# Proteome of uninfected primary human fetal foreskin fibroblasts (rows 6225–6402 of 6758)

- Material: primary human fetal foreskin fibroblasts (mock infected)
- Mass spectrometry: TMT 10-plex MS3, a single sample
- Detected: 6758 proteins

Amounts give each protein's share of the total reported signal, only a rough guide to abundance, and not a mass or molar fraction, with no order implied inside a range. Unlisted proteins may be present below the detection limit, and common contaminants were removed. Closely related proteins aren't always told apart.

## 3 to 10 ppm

| Gene | Description |
| --- | --- |
| ACSL6 | Long-chain-fatty-acid--CoA ligase 6 |
| ANKRD13D | Ankyrin repeat domain-containing protein 13D |
| ARL5B | ADP-ribosylation factor-like protein 5B |
| ARL8A | ADP-ribosylation factor-like protein 8A |
| ASB6 | Ankyrin repeat and SOCS box protein 6 |
| ASH1L | Histone-lysine N-methyltransferase ASH1L |
| ATP13A3 | Polyamine-transporting ATPase 13A3 |
| ATXN7L3B | Ataxin-7-like protein 3B |
| BBS7 | BBSome complex member BBS7 |
| BCL6 | B-cell lymphoma 6 protein |
| BCORL1 | BCL-6 corepressor-like protein 1 |
| BLZF1 | Golgin-45 |
| BRPF1 | Peregrin |
| C6orf47 | Uncharacterized protein C6orf47 |
| C8orf33 | UPF0488 protein C8orf33 |
| CD320 | CD320 antigen |
| CD40 | Tumor necrosis factor receptor superfamily member 5 |
| CDC42EP5 | Cdc42 effector protein 5 |
| CENPU | Centromere protein U |
| CEP128 | Centrosomal protein of 128 kDa |
| CEP76 | Centrosomal protein of 76 kDa |
| CETN3 | Centrin-3 |
| CHCHD7 | Coiled-coil-helix-coiled-coil-helix domain-containing protein 7 |
| CIAO2A | Cytosolic iron-sulfur assembly component 2A |
| CIAO2B | Cytosolic iron-sulfur assembly component 2B |
| CLEC11A | C-type lectin domain family 11 member A |
| CLN8 | Protein CLN8 |
| CNOT11 | CCR4-NOT transcription complex subunit 11 |
| COL15A1 | Collagen alpha-1(XV) chain |
| COPRS | Coordinator of PRMT5 and differentiation stimulator |
| COQ8A | Atypical kinase COQ8A, mitochondrial |
| COX17 | Cytochrome c oxidase copper chaperone |
| CPT1C | Palmitoyl thioesterase CPT1C |
| CPZ | Carboxypeptidase Z |
| CREB5 | Cyclic AMP-responsive element-binding protein 5 |
| DCAF10 | DDB1- and CUL4-associated factor 10 |
| DCAF5 | DDB1- and CUL4-associated factor 5 |
| DCUN1D5 | DCN1-like protein 5 |
| DERL1 | Derlin-1 |
| DMXL2 | DmX-like protein 2 |
| DUSP23 | Dual specificity protein phosphatase 23 |
| EFCAB7 | EF-hand calcium-binding domain-containing protein 7 |
| EFR3B | Protein EFR3 homolog B |
| F10 | Coagulation factor X |
| FBXL4 | F-box/LRR-repeat protein 4 |
| FBXW8 | F-box/WD repeat-containing protein 8 |
| FIG4 | Polyphosphoinositide phosphatase |
| FKTN | Ribitol-5-phosphate transferase FKTN |
| FLI1 | Friend leukemia integration 1 transcription factor |
| FOXJ2 | Forkhead box protein J2 |
| FOXP4 | Forkhead box protein P4 |
| FPGT | Fucose-1-phosphate guanylyltransferase |
| GCSH | Glycine cleavage system H protein, mitochondrial |
| GGT1 | Glutathione hydrolase 1 proenzyme |
| GINM1 | Glycoprotein integral membrane protein 1 |
| GNPTAB | N-acetylglucosamine-1-phosphotransferase subunits alpha/beta |
| GPAA1 | GPI-anchor transamidase component GPAA1 |
| GPAM | Glycerol-3-phosphate acyltransferase 1, mitochondrial |
| GTF3C6 | General transcription factor 3C polypeptide 6 |
| HAUS2 | HAUS augmin-like complex subunit 2 |
| HCK | Tyrosine-protein kinase HCK |
| HINT3 | Adenosine 5'-monophosphoramidase HINT3 |
| HMGXB4 | HMG domain-containing protein 4 |
| HOMEZ | Homeobox and leucine zipper protein Homez |
| ING3 | Inhibitor of growth protein 3 |
| INO80C | INO80 complex subunit C |
| IPO13 | Importin-13 |
| ISOC1 | Isochorismatase domain-containing protein 1 |
| KCTD13 | BTB/POZ domain-containing adapter for CUL3-mediated RhoA degradation protein 1 |
| KIFC3 | Kinesin-like protein KIFC3 |
| KLHL13 | Kelch-like protein 13 |
| L3MBTL2 | Lethal(3)malignant brain tumor-like protein 2 |
| LATS1 | Serine/threonine-protein kinase LATS1 |
| LHPP | Phospholysine phosphohistidine inorganic pyrophosphate phosphatase |
| LIN9 | Protein lin-9 homolog |
| LMO4 | LIM domain transcription factor LMO4 |
| MAB21L1 | Putative nucleotidyltransferase MAB21L1 |
| MALSU1 | Mitochondrial assembly of ribosomal large subunit protein 1 |
| MAN2A2 | Alpha-mannosidase 2x |
| MBOAT2 | Membrane-bound glycerophospholipid O-acyltransferase 2 |
| MED11 | Mediator of RNA polymerase II transcription subunit 11 |
| MED21 | Mediator of RNA polymerase II transcription subunit 21 |
| MELK | Maternal embryonic leucine zipper kinase |
| MLPH | Melanophilin |
| MPP2 | MAGUK p55 subfamily member 2 |
| MRM2 | rRNA methyltransferase 2, mitochondrial |
| MRPS14 | Small ribosomal subunit protein uS14m |
| MT-ATP6 | ATP synthase F(0) complex subunit a |
| MTM1 | Myotubularin |
| MYD88 | Myeloid differentiation primary response protein MyD88 |
| MZT2B | Mitotic-spindle organizing protein 2B |
| NBEAL1 | Neurobeachin-like protein 1 |
| NCKAP5L | Nck-associated protein 5-like |
| NDUFAF8 | NADH dehydrogenase [ubiquinone] 1 alpha subcomplex assembly factor 8 |
| NDUFB8 | NADH dehydrogenase [ubiquinone] 1 beta subcomplex subunit 8, mitochondrial |
| NECAP1 | Adaptin ear-binding coat-associated protein 1 |
| NECTIN1 | Nectin-1 |
| NEK1 | Serine/threonine-protein kinase Nek1 |
| NFE2L1 | Endoplasmic reticulum membrane sensor NFE2L1 |
| NGRN | Neugrin |
| NKAP | NF-kappa-B-activating protein |
| NR2F1 | COUP transcription factor 1 |
| NTAN1 | Protein N-terminal asparagine amidohydrolase |
| OARD1 | ADP-ribose glycohydrolase OARD1 |
| OPHN1 | Oligophrenin-1 |
| OTUD3 | OTU domain-containing protein 3 |
| PER1 | Period circadian protein homolog 1 |
| PGAP4 | GPI-N-acetylgalactosamine transferase PGAP4 |
| PHYH | Phytanoyl-CoA dioxygenase, peroxisomal |
| PIAS3 | E3 SUMO-protein ligase PIAS3 |
| PNMA2 | Paraneoplastic antigen Ma2 |
| PPT2 | Lysosomal thioesterase PPT2 |
| PROCR | Endothelial protein C receptor |
| PTDSS2 | Phosphatidylserine synthase 2 |
| QSER1 | Glutamine and serine-rich protein 1 |
| R3HDM1 | R3H domain-containing protein 1 |
| RAB20 | Ras-related protein Rab-20 |
| RBMXL1 | RNA binding motif protein, X-linked-like-1 |
| RNF126 | E3 ubiquitin-protein ligase RNF126 |
| RNF139 | E3 ubiquitin-protein ligase RNF139 |
| RNF220 | E3 ubiquitin-protein ligase RNF220 |
| RPAP2 | Putative RNA polymerase II subunit B1 CTD phosphatase RPAP2 |
| RPP25 | Ribonuclease P protein subunit p25 |
| RSPRY1 | RING finger and SPRY domain-containing protein 1 |
| RSRC2 | Arginine/serine-rich coiled-coil protein 2 |
| SCD | Stearoyl-CoA desaturase |
| SEMA3B | Semaphorin-3B |
| SEMA4C | Semaphorin-4C |
| SERPINF1 | Pigment epithelium-derived factor |
| SESTD1 | SEC14 domain and spectrin repeat-containing protein 1 |
| SFXN5 | Sideroflexin-5 |
| SGF29 | SAGA-associated factor 29 |
| SIX4 | Homeobox protein SIX4 |
| SLC1A4 | Neutral amino acid transporter A |
| SLC25A25 | Mitochondrial adenyl nucleotide antiporter SLC25A25 |
| SLC26A6 | Solute carrier family 26 member 6 |
| SMAD3 | Mothers against decapentaplegic homolog 3 |
| SMAD5 | Mothers against decapentaplegic homolog 5 |
| SNX11 | Sorting nexin-11 |
| SNX25 | Sorting nexin-25 |
| SOS1 | Son of sevenless homolog 1 |
| SPNS1 | Protein spinster homolog 1 |
| SPRYD3 | SPRY domain-containing protein 3 |
| ST3GAL4 | CMP-N-acetylneuraminate-beta-galactosamide-alpha-2,3-sialyltransferase 4 |
| STX17 | Syntaxin-17 |
| SUPT20H | Transcription factor SPT20 homolog |
| SUV39H2 | Histone-lysine N-methyltransferase SUV39H2 |
| TDRKH | Tudor and KH domain-containing protein |
| TIFA | TRAF-interacting protein with FHA domain-containing protein A |
| TM2D3 | TM2 domain-containing protein 3 |
| TMCC1 | Transmembrane and coiled-coil domains protein 1 |
| TMEM135 | Transmembrane protein 135 |
| TMEM38B | Trimeric intracellular cation channel type B |
| TMUB2 | Transmembrane and ubiquitin-like domain-containing protein 2 |
| TNFAIP8L3 | Tumor necrosis factor alpha-induced protein 8-like protein 3 |
| TNFRSF10B | Tumor necrosis factor receptor superfamily member 10B |
| TRAF1 | TNF receptor-associated factor 1 |
| TRAPPC2L | Trafficking protein particle complex subunit 2-like protein |
| TRMT112 | Multifunctional methyltransferase subunit TRM112-like protein |
| TSPAN9 | Tetraspanin-9 |
| ULBP3 | UL16-binding protein 3 |
| UQCC2 | Ubiquinol-cytochrome c reductase complex assembly factor 2 |
| USF1 | Upstream stimulatory factor 1 |
| VAMP2 | Vesicle-associated membrane protein 2 |
| VAMP3 | Vesicle-associated membrane protein 3 |
| VRK3 | Serine/threonine-protein kinase VRK3 |
| VWA1 | von Willebrand factor A domain-containing protein 1 |
| WDR76 | WD repeat-containing protein 76 |
| ZBTB17 | Zinc finger and BTB domain-containing protein 17 |
| ZBTB20 | Zinc finger and BTB domain-containing protein 20 |
| ZFAND2B | AN1-type zinc finger protein 2B |
| ZFAND6 | AN1-type zinc finger protein 6 |
| ZFP91 | E3 ubiquitin-protein ligase ZFP91 |
| ZNF106 | Zinc finger protein 106 |
| ZNF24 | Zinc finger protein 24 |
| ZNF417 | Zinc finger protein 417 |
| ZNF644 | Zinc finger protein 644 |
| ZNF740 | Zinc finger protein 740 |